Host proteins co-purifying with Strep-tagged SARS-CoV-2 Nsp3 (transmembrane-deleted) from interferon-stimulated human A549 cells

Human A549 lung adenocarcinoma cells were transfected with Strep-tagged SARS-CoV-2 Nsp3 lacking its transmembrane segments, or with empty vector. The cells were then stimulated with interferon-alpha for 36 h, and proteins bound to the bait were captured on Strep-Tactin beads. Nsp3 is the largest coronavirus non-structural protein. It contains the papain-like protease (PLpro), which cuts the viral polyprotein and also removes ubiquitin and the interferon-induced modifier ISG15 from host proteins. Comparing the pull-down with the empty-vector control separates specific Nsp3 binders from proteins that stick to the beads.

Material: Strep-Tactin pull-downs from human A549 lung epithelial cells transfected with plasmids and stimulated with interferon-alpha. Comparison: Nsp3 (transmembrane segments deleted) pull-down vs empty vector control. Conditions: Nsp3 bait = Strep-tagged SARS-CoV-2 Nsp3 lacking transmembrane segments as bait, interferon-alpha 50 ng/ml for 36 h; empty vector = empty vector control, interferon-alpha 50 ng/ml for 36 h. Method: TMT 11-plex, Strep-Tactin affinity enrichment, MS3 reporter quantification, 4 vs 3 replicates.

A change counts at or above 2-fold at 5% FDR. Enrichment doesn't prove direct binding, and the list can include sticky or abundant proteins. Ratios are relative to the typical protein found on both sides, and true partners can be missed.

Of 110 proteins tested, 2 were enriched.

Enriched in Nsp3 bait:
RNA-binding protein FXR1 (FXR1): 31×; Antiviral innate immune response effector IFIT1 (IFIT1): 2.4×.

FXR1, an RNA-binding protein of the fragile X family, shows by far the strongest enrichment with the Nsp3 bait. IFIT1, an interferon-induced sensor of viral RNA and a known ISGylation target, is also enriched. It is abundant because interferon induces it, but the control received the same treatment, so induction alone does not explain its enrichment.